# Protein content of untreated human BE(2)-C neuroblastoma cells (rows 1–289 of 3469)

BE(2)-C is a catalogue human neuroblastoma cell line that carries MYCN amplification, the genetic feature of about half of high-risk neuroblastomas. Whole-cell lysates of cells given only vehicle for 24 h were digested with trypsin and analysed by label-free mass spectrometry.

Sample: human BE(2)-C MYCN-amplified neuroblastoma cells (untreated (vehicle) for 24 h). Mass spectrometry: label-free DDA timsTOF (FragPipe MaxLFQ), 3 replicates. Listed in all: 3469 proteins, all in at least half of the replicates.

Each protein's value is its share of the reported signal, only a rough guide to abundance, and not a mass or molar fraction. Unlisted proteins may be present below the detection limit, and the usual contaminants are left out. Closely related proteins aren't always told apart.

| Symbol | Protein id | Protein | Abundance (%) |
| --- | --- | --- | --- |
| H2AC18 | Q6FI13 | Histone H2A type 2-A | 1.4 |
| GAPDH | P04406 | Glyceraldehyde-3-phosphate dehydrogenase | 1.4 |
| H3C15 | Q71DI3 | Histone H3.2 | 1.2 |
| TUBA1A | Q71U36 | Tubulin alpha-1A chain | 1.1 |
| H2BC12L | P57053 | Histone H2B type F-S | 1.1 |
| PPIA | P62937 | Peptidyl-prolyl cis-trans isomerase A | 1.1 |
| ACTG1 | P63261 | Actin, cytoplasmic 2 | 0.96 |
| EEF1A1 | P68104 | Elongation factor 1-alpha 1 | 0.75 |
| TUBB | P07437 | Tubulin beta chain | 0.71 |
| HSPA8 | P11142 | Heat shock cognate 71 kDa protein | 0.6 |
| H4C1 | P62805 | Histone H4 | 0.57 |
| NPM1 | P06748 | Nucleophosmin | 0.54 |
| MIF | P14174 | Macrophage migration inhibitory factor | 0.54 |
| LDHB | P07195 | L-lactate dehydrogenase B chain | 0.53 |
| HSP90AB1 | P08238 | Heat shock protein HSP 90-beta | 0.51 |
| HSP90AA1 | P07900 | Heat shock protein HSP 90-alpha | 0.46 |
| ALDOA | P04075 | Fructose-bisphosphate aldolase A | 0.45 |
| EEF2 | P13639 | Elongation factor 2 | 0.45 |
| HNRNPA1 | P09651 | Heterogeneous nuclear ribonucleoprotein A1 | 0.42 |
| ENO1 | P06733 | Alpha-enolase | 0.39 |
| NME2 | P22392 | Nucleoside diphosphate kinase B | 0.38 |
| HNRNPA2B1 | P22626 | Heterogeneous nuclear ribonucleoproteins A2/B1 | 0.36 |
| HSPD1 | P10809 | 60 kDa heat shock protein, mitochondrial | 0.35 |
| PKM | P14618 | Pyruvate kinase PKM | 0.35 |
| YWHAE | P62258 | 14-3-3 protein epsilon | 0.35 |
| RPL4 | P36578 | Large ribosomal subunit protein uL4 | 0.35 |
| CALM1 | P0DP23 | Calmodulin-1 | 0.33 |
| CFL1 | P23528 | Cofilin-1 | 0.33 |
| HMGB1 | P09429 | High mobility group protein B1 | 0.32 |
| H2AC4 | P04908 | Histone H2A type 1-B/E | 0.3 |
| RPSA | P08865 | Small ribosomal subunit protein uS2 | 0.3 |
| PRDX1 | Q06830 | Peroxiredoxin-1 | 0.29 |
| YWHAZ | P63104 | 14-3-3 protein zeta/delta | 0.29 |
| FABP5 | Q01469 | Fatty acid-binding protein 5 | 0.28 |
| RACK1 | P63244 | Small ribosomal subunit protein RACK1 | 0.28 |
| ACTB | P60709 | Actin, cytoplasmic 1 | 0.27 |
| MDH2 | P40926 | Malate dehydrogenase, mitochondrial | 0.27 |
| PAICS | P22234 | Bifunctional phosphoribosylaminoimidazole carboxylase/phosphoribosylaminoimidazole succinocarboxamide synthetase | 0.26 |
| HSPE1 | P61604 | 10 kDa heat shock protein, mitochondrial | 0.26 |
| HNRNPK | P61978 | Heterogeneous nuclear ribonucleoprotein K | 0.26 |
| HNRNPU | Q00839 | Heterogeneous nuclear ribonucleoprotein U | 0.26 |
| NCL | P19338 | Nucleolin | 0.25 |
| H2BC20P | Q6DN03 | Putative histone H2B type 2-C | 0.24 |
| UCHL1 | P09936 | Ubiquitin carboxyl-terminal hydrolase isozyme L1 | 0.24 |
| PEBP1 | P30086 | Phosphatidylethanolamine-binding protein 1 | 0.23 |
| ATP5F1B | P06576 | ATP synthase F(1) complex subunit beta, mitochondrial | 0.23 |
| GSTP1 | P09211 | Glutathione S-transferase P | 0.21 |
| H1-4 | P10412 | Histone H1.4 | 0.21 |
| GPI | P06744 | Glucose-6-phosphate isomerase | 0.21 |
| PGK1 | P00558 | Phosphoglycerate kinase 1 | 0.21 |
| PRDX2 | P32119 | Peroxiredoxin-2 | 0.2 |
| HNRNPL | P14866 | Heterogeneous nuclear ribonucleoprotein L | 0.2 |
| RPL32 | P62910 | Large ribosomal subunit protein eL32 | 0.2 |
| RAN | P62826 | GTP-binding nuclear protein Ran | 0.19 |
| HNRNPC | P07910 | Heterogeneous nuclear ribonucleoproteins C1/C2 | 0.19 |
| ARHGDIA | P52565 | Rho GDP-dissociation inhibitor 1 | 0.19 |
| RPL7 | P18124 | Large ribosomal subunit protein uL30 | 0.19 |
| YWHAG | P61981 | 14-3-3 protein gamma | 0.19 |
| CCT2 | P78371 | T-complex protein 1 subunit beta | 0.19 |
| HNRNPD | Q14103 | Heterogeneous nuclear ribonucleoprotein D0 | 0.18 |
| HSP90B1 | P14625 | Endoplasmin | 0.18 |
| RPL3 | P39023 | Large ribosomal subunit protein uL3 | 0.18 |
| YWHAQ | P27348 | 14-3-3 protein theta | 0.18 |
| PTGES3 | Q15185 | Prostaglandin E synthase 3 | 0.18 |
| EIF4A1 | P60842 | Eukaryotic initiation factor 4A-I | 0.17 |
| EIF5A | P63241 | Eukaryotic translation initiation factor 5A-1 | 0.17 |
| HSPA5 | P11021 | Endoplasmic reticulum chaperone BiP | 0.17 |
| HNRNPH1 | P31943 | Heterogeneous nuclear ribonucleoprotein H | 0.16 |
| NONO | Q15233 | Non-POU domain-containing octamer-binding protein | 0.16 |
| RPS8 | P62241 | Small ribosomal subunit protein eS8 | 0.16 |
| TBCA | O75347 | Tubulin-specific chaperone A | 0.16 |
| NAP1L1 | P55209 | Nucleosome assembly protein 1-like 1 | 0.16 |
| DPYSL2 | Q16555 | Dihydropyrimidinase-related protein 2 | 0.16 |
| RPLP2 | P05387 | Large ribosomal subunit protein P2 | 0.16 |
| RPL19 | P84098 | Large ribosomal subunit protein eL19 | 0.15 |
| NACA | E9PAV3 | Nascent polypeptide-associated complex subunit alpha, muscle-specific form | 0.15 |
| RPL6 | Q02878 | Large ribosomal subunit protein eL6 | 0.15 |
| PA2G4 | Q9UQ80 | Proliferation-associated protein 2G4 | 0.15 |
| NDUFS5 | O43920 | NADH dehydrogenase [ubiquinone] iron-sulfur protein 5 | 0.15 |
| DYNC1H1 | Q14204 | Cytoplasmic dynein 1 heavy chain 1 | 0.15 |
| RPS12 | P25398 | Small ribosomal subunit protein eS12 | 0.15 |
| RPL11 | P62913 | Large ribosomal subunit protein uL5 | 0.15 |
| RANBP1 | P43487 | Ran-specific GTPase-activating protein | 0.15 |
| ALDH2 | P05091 | Aldehyde dehydrogenase, mitochondrial | 0.14 |
| RPS3A | P61247 | Small ribosomal subunit protein eS1 | 0.14 |
| RPL10A | P62906 | Large ribosomal subunit protein uL1 | 0.14 |
| TPM3 | P06753 | Tropomyosin alpha-3 chain | 0.14 |
| ARF5 | P84085 | ADP-ribosylation factor 5 | 0.14 |
| PFN1 | P07737 | Profilin-1 | 0.14 |
| RPLP0 | P05388 | Large ribosomal subunit protein uL10 | 0.14 |
| SET | Q01105 | Protein SET | 0.14 |
| RPL21 | P46778 | Large ribosomal subunit protein eL21 | 0.14 |
| FASN | P49327 | Fatty acid synthase | 0.14 |
| PTBP1 | P26599 | Polypyrimidine tract-binding protein 1 | 0.14 |
| FSCN1 | Q16658 | Fascin | 0.14 |
| PDIA3 | P30101 | Protein disulfide-isomerase A3 | 0.14 |
| PCNA | P12004 | Proliferating cell nuclear antigen | 0.14 |
| AHCY | P23526 | Adenosylhomocysteinase | 0.14 |
| HNRNPDL | O14979 | Heterogeneous nuclear ribonucleoprotein D-like | 0.14 |
| RBBP4 | Q09028 | Histone-binding protein RBBP4 | 0.14 |
| TXN | P10599 | Thioredoxin | 0.14 |
| RPL7A | P62424 | Large ribosomal subunit protein eL8 | 0.13 |
| CALR | P27797 | Calreticulin | 0.13 |
| CCT6A | P40227 | T-complex protein 1 subunit zeta | 0.13 |
| PSMD11 | O00231 | 26S proteasome non-ATPase regulatory subunit 11 | 0.13 |
| HMGA1 | P17096 | High mobility group protein HMG-I/HMG-Y | 0.13 |
| RPS11 | P62280 | Small ribosomal subunit protein uS17 | 0.13 |
| ILF2 | Q12905 | Interleukin enhancer-binding factor 2 | 0.13 |
| RPL27 | P61353 | Large ribosomal subunit protein eL27 | 0.13 |
| TMSB10 | P63313 | Thymosin beta-10 | 0.13 |
| TUBB3 | Q13509 | Tubulin beta-3 chain | 0.12 |
| RPL38 | P63173 | Large ribosomal subunit protein eL38 | 0.12 |
| XRCC6 | P12956 | X-ray repair cross-complementing protein 6 | 0.12 |
| PPIB | P23284 | Peptidyl-prolyl cis-trans isomerase B | 0.12 |
| RPS3 | P23396 | Small ribosomal subunit protein uS3 | 0.12 |
| RPL5 | P46777 | Large ribosomal subunit protein uL18 | 0.12 |
| FUS | P35637 | RNA-binding protein FUS | 0.12 |
| PCBP1 | Q15365 | Poly(rC)-binding protein 1 | 0.12 |
| ERH | P84090 | Enhancer of rudimentary homolog | 0.12 |
| PRDX6 | P30041 | Peroxiredoxin-6 | 0.12 |
| RPL23 | P62829 | Large ribosomal subunit protein uL14 | 0.12 |
| STMN1 | P16949 | Stathmin | 0.12 |
| PCBP2 | Q15366 | Poly(rC)-binding protein 2 | 0.12 |
| MTHFD1 | P11586 | C-1-tetrahydrofolate synthase, cytoplasmic | 0.12 |
| ATP5F1A | P25705 | ATP synthase F(1) complex subunit alpha, mitochondrial | 0.12 |
| RPS7 | P62081 | Small ribosomal subunit protein eS7 | 0.11 |
| RPL26 | P61254 | Large ribosomal subunit protein uL24 | 0.11 |
| RPS2 | P15880 | Small ribosomal subunit protein uS5 | 0.11 |
| TUBB2B | Q9BVA1 | Tubulin beta-2B chain | 0.11 |
| LMAN2 | Q12907 | Vesicular integral-membrane protein VIP36 | 0.11 |
| SUMO2 | P61956 | Small ubiquitin-related modifier 2 | 0.11 |
| PHGDH | O43175 | D-3-phosphoglycerate dehydrogenase | 0.11 |
| PGAM1 | P18669 | Phosphoglycerate mutase 1 | 0.11 |
| RPL30 | P62888 | Large ribosomal subunit protein eL30 | 0.11 |
| TCP1 | P17987 | T-complex protein 1 subunit alpha | 0.11 |
| SFPQ | P23246 | Splicing factor, proline- and glutamine-rich | 0.11 |
| COMMD3 | Q9UBI1 | COMM domain-containing protein 3 | 0.11 |
| TPI1 | P60174 | Triosephosphate isomerase | 0.11 |
| HMGB2 | P26583 | High mobility group protein B2 | 0.11 |
| ALYREF | Q86V81 | THO complex subunit 4 | 0.11 |
| SRP9 | P49458 | Signal recognition particle 9 kDa protein | 0.11 |
| TMSB4X | P62328 | Thymosin beta-4 | 0.11 |
| RPS27A | P62979 | Ubiquitin-ribosomal protein eS31 fusion protein | 0.11 |
| HSPA9 | P38646 | Stress-70 protein, mitochondrial | 0.11 |
| H1-2 | P16403 | Histone H1.2 | 0.1 |
| SRSF2 | Q01130 | Serine/arginine-rich splicing factor 2 | 0.1 |
| RPL10 | P27635 | Large ribosomal subunit protein uL16 | 0.1 |
| PTMA | P06454 | Prothymosin alpha | 0.1 |
| RPS13 | P62277 | Small ribosomal subunit protein uS15 | 0.1 |
| TPT1 | P13693 | Translationally-controlled tumor protein | 0.1 |
| SRSF1 | Q07955 | Serine/arginine-rich splicing factor 1 | 0.1 |
| RPS20 | P60866 | Small ribosomal subunit protein uS10 | 0.1 |
| MATR3 | P43243 | Matrin-3 | 0.1 |
| YWHAH | Q04917 | 14-3-3 protein eta | 0.1 |
| RPLP1 | P05386 | Large ribosomal subunit protein P1 | 0.1 |
| H1-5 | P16401 | Histone H1.5 | 0.1 |
| RPL18 | Q07020 | Large ribosomal subunit protein eL18 | 0.1 |
| PRDX3 | P30048 | Thioredoxin-dependent peroxide reductase, mitochondrial | 0.1 |
| RPS18 | P62269 | Small ribosomal subunit protein uS13 | 0.1 |
| RPL22 | P35268 | Large ribosomal subunit protein eL22 | 0.1 |
| RPS27 | P42677 | Small ribosomal subunit protein eS27 | 0.1 |
| EEF1G | P26641 | Elongation factor 1-gamma | 0.1 |
| AKR1B1 | P15121 | Aldo-keto reductase family 1 member B1 | 0.1 |
| RPL29 | P47914 | Large ribosomal subunit protein eL29 | 0.1 |
| HINT1 | P49773 | Adenosine 5'-monophosphoramidase HINT1 | 0.099 |
| EEF1B2 | P24534 | Elongation factor 1-beta | 0.099 |
| MDH1 | P40925 | Malate dehydrogenase, cytoplasmic | 0.099 |
| SEPTIN11 | Q9NVA2 | Septin-11 | 0.098 |
| RPL13 | P26373 | Large ribosomal subunit protein eL13 | 0.097 |
| RPL28 | P46779 | Large ribosomal subunit protein eL28 | 0.097 |
| CSE1L | P55060 | Exportin-2 | 0.096 |
| GDI2 | P50395 | Rab GDP dissociation inhibitor beta | 0.096 |
| PARP1 | P09874 | Poly [ADP-ribose] polymerase 1 | 0.096 |
| RPS4X | P62701 | Small ribosomal subunit protein eS4, X isoform | 0.096 |
| XRCC5 | P13010 | X-ray repair cross-complementing protein 5 | 0.096 |
| ILF3 | Q12906 | Interleukin enhancer-binding factor 3 | 0.096 |
| CACYBP | Q9HB71 | Calcyclin-binding protein | 0.095 |
| APEX1 | P27695 | DNA repair nuclease/redox regulator APEX1 | 0.095 |
| RPS6 | P62753 | Small ribosomal subunit protein eS6 | 0.095 |
| H2AZ1 | P0C0S5 | Histone H2A.Z | 0.095 |
| ANXA2 | P07355 | Annexin A2 | 0.095 |
| RPS19 | P39019 | Small ribosomal subunit protein eS19 | 0.094 |
| VCP | P55072 | Transitional endoplasmic reticulum ATPase | 0.094 |
| MTPN | P58546 | Myotrophin | 0.094 |
| SLC25A3 | Q00325 | Solute carrier family 25 member 3 | 0.093 |
| RPL17 | P18621 | Large ribosomal subunit protein uL22 | 0.093 |
| H3-7 | Q5TEC6 | Histone H3-7 | 0.093 |
| SRSF3 | P84103 | Serine/arginine-rich splicing factor 3 | 0.093 |
| UBA1 | P22314 | Ubiquitin-like modifier-activating enzyme 1 | 0.092 |
| RPS5 | P46782 | Small ribosomal subunit protein uS7 | 0.091 |
| YBX1 | P67809 | Y-box-binding protein 1 | 0.091 |
| LMNB1 | P20700 | Lamin-B1 | 0.091 |
| RPS25 | P62851 | Small ribosomal subunit protein eS25 | 0.091 |
| ANP32A | P39687 | Acidic leucine-rich nuclear phosphoprotein 32 family member A | 0.091 |
| TKT | P29401 | Transketolase | 0.09 |
| SNRPF | P62306 | Small nuclear ribonucleoprotein F | 0.09 |
| SLC25A6 | P12236 | ADP/ATP translocase 3 | 0.089 |
| ACO2 | Q99798 | Aconitate hydratase, mitochondrial | 0.089 |
| TUBB4A | P04350 | Tubulin beta-4A chain | 0.088 |
| DDX17 | Q92841 | Probable ATP-dependent RNA helicase DDX17 | 0.088 |
| RBMX | P38159 | RNA-binding motif protein, X chromosome | 0.088 |
| PPA1 | Q15181 | Inorganic pyrophosphatase | 0.088 |
| RPL12 | P30050 | Large ribosomal subunit protein uL11 | 0.088 |
| RPL15 | P61313 | Large ribosomal subunit protein eL15 | 0.088 |
| DYNLL1 | P63167 | Dynein light chain 1, cytoplasmic | 0.087 |
| PDCD5 | O14737 | Programmed cell death protein 5 | 0.087 |
| EEF1A2 | Q05639 | Elongation factor 1-alpha 2 | 0.086 |
| CCT5 | P48643 | T-complex protein 1 subunit epsilon | 0.086 |
| KARS1 | Q15046 | Lysine--tRNA ligase | 0.085 |
| CCT7 | Q99832 | T-complex protein 1 subunit eta | 0.085 |
| RPL18A | Q02543 | Large ribosomal subunit protein eL20 | 0.084 |
| CBX3 | Q13185 | Chromobox protein homolog 3 | 0.084 |
| RPS17 | P08708 | Small ribosomal subunit protein eS17 | 0.084 |
| CCT8 | P50990 | T-complex protein 1 subunit theta | 0.083 |
| ACLY | P53396 | ATP-citrate synthase | 0.082 |
| HNRNPAB | Q99729 | Heterogeneous nuclear ribonucleoprotein A/B | 0.082 |
| CCT3 | P49368 | T-complex protein 1 subunit gamma | 0.082 |
| RPS15A | P62244 | Small ribosomal subunit protein uS8 | 0.082 |
| FKBP3 | Q00688 | Peptidyl-prolyl cis-trans isomerase FKBP3 | 0.081 |
| DDX5 | P17844 | Probable ATP-dependent RNA helicase DDX5 | 0.081 |
| EIF2B2 | P49770 | Translation initiation factor eIF2B subunit beta | 0.08 |
| CS | O75390 | Citrate synthase, mitochondrial | 0.08 |
| RPL23A | P62750 | Large ribosomal subunit protein uL23 | 0.08 |
| RPS21 | P63220 | Small ribosomal subunit protein eS21 | 0.079 |
| LRPPRC | P42704 | Leucine-rich PPR motif-containing protein, mitochondrial | 0.079 |
| RPS9 | P46781 | Small ribosomal subunit protein uS4 | 0.078 |
| RPL27A | P46776 | Large ribosomal subunit protein uL15 | 0.078 |
| PSMB4 | P28070 | Proteasome subunit beta type-4 | 0.078 |
| TRAP1 | Q12931 | Heat shock protein 75 kDa, mitochondrial | 0.078 |
| HNRNPM | P52272 | Heterogeneous nuclear ribonucleoprotein M | 0.078 |
| MDN1 | Q9NU22 | Midasin | 0.078 |
| RPL35A | P18077 | Large ribosomal subunit protein eL33 | 0.077 |
| RPS15 | P62841 | Small ribosomal subunit protein uS19 | 0.077 |
| PABPC1 | P11940 | Polyadenylate-binding protein 1 | 0.077 |
| EEF1D | P29692 | Elongation factor 1-delta | 0.076 |
| SLIRP | Q9GZT3 | SRA stem-loop-interacting RNA-binding protein, mitochondrial | 0.076 |
| RBP1 | P09455 | Retinol-binding protein 1 | 0.076 |
| EIF2S1 | P05198 | Eukaryotic translation initiation factor 2 subunit 1 | 0.076 |
| MAPRE1 | Q15691 | Microtubule-associated protein RP/EB family member 1 | 0.076 |
| HNRNPF | P52597 | Heterogeneous nuclear ribonucleoprotein F | 0.076 |
| MYL6 | P60660 | Myosin light polypeptide 6 | 0.075 |
| SORD | Q00796 | Sorbitol dehydrogenase | 0.075 |
| CNBP | P62633 | CCHC-type zinc finger nucleic acid binding protein | 0.075 |
| ACTN1 | P12814 | Alpha-actinin-1 | 0.075 |
| CAND1 | Q86VP6 | Cullin-associated NEDD8-dissociated protein 1 | 0.075 |
| FKBP4 | Q02790 | Peptidyl-prolyl cis-trans isomerase FKBP4 | 0.074 |
| ST13 | P50502 | Hsc70-interacting protein | 0.074 |
| SNRPB | P14678 | Small nuclear ribonucleoprotein-associated proteins B and B' | 0.074 |
| PHB2 | Q99623 | Prohibitin-2 | 0.074 |
| EIF6 | P56537 | Eukaryotic translation initiation factor 6 | 0.074 |
| ATP2A2 | P16615 | Sarcoplasmic/endoplasmic reticulum calcium ATPase 2 | 0.073 |
| SYNCRIP | O60506 | Heterogeneous nuclear ribonucleoprotein Q | 0.073 |
| HNRNPA3 | P51991 | Heterogeneous nuclear ribonucleoprotein A3 | 0.073 |
| NEDD8 | Q15843 | Ubiquitin-like protein NEDD8 | 0.073 |
| RHOA | P61586 | Transforming protein RhoA | 0.073 |
| SEPTIN2 | Q15019 | Septin-2 | 0.073 |
| HSD17B10 | Q99714 | 3-hydroxyacyl-CoA dehydrogenase type-2 | 0.072 |
| FLNB | O75369 | Filamin-B | 0.072 |
| RPS24 | P62847 | Small ribosomal subunit protein eS24 | 0.072 |
| P4HB | P07237 | Protein disulfide-isomerase | 0.072 |
| HDGF | P51858 | Hepatoma-derived growth factor | 0.071 |
| PPP2R1A | P30153 | Serine/threonine-protein phosphatase 2A 65 kDa regulatory subunit A alpha isoform | 0.071 |
| CTSB | P07858 | Cathepsin B | 0.07 |
| TAGLN2 | P37802 | Transgelin-2 | 0.07 |
| RPS10 | P46783 | Small ribosomal subunit protein eS10 | 0.07 |
| GNB2 | P62879 | Guanine nucleotide-binding protein G(I)/G(S)/G(T) subunit beta-2 | 0.069 |
| GAP43 | P17677 | Neuromodulin | 0.069 |
| EIF2S3 | P41091 | Eukaryotic translation initiation factor 2 subunit 3 | 0.069 |
| RPL9 | P32969 | Large ribosomal subunit protein uL6 | 0.069 |
| DHX9 | Q08211 | ATP-dependent RNA helicase A | 0.069 |
| ATP1A1 | P05023 | Sodium/potassium-transporting ATPase subunit alpha-1 | 0.069 |
| PDIA6 | Q15084 | Protein disulfide-isomerase A6 | 0.069 |
| BANF1 | O75531 | Barrier-to-autointegration factor | 0.069 |
| CLTC | Q00610 | Clathrin heavy chain 1 | 0.068 |
| ENO2 | P09104 | Gamma-enolase | 0.068 |
| PRMT1 | Q99873 | Protein arginine N-methyltransferase 1 | 0.068 |
| PHB1 | P35232 | Prohibitin 1 | 0.067 |
| RPS29 | P62273 | Small ribosomal subunit protein uS14 | 0.067 |
| DUT | P33316 | Deoxyuridine 5'-triphosphate nucleotidohydrolase, mitochondrial | 0.067 |
| RAB11B | Q15907 | Ras-related protein Rab-11B | 0.066 |
| PRPH | P41219 | Peripherin | 0.066 |
| SDHA | P31040 | Succinate dehydrogenase [ubiquinone] flavoprotein subunit, mitochondrial | 0.066 |
| SRSF7 | Q16629 | Serine/arginine-rich splicing factor 7 | 0.065 |
| EHMT1 | Q9H9B1 | Histone-lysine N-methyltransferase EHMT1 | 0.065 |
| RPL13A | P40429 | Large ribosomal subunit protein uL13 | 0.065 |
| EEF2K | O00418 | Eukaryotic elongation factor 2 kinase | 0.065 |
| MACROH2A1 | O75367 | Core histone macro-H2A.1 | 0.065 |
| CKB | P12277 | Creatine kinase B-type | 0.065 |
| KPNB1 | Q14974 | Importin subunit beta-1 | 0.065 |

Histones, glycolytic enzymes, cytoskeletal proteins and chaperones dominate the top, as expected for a fast-growing cultured line. Neuronal markers such as UCHL1 and neurofilament heavy chain are detected, consistent with the neural-crest origin of neuroblastoma.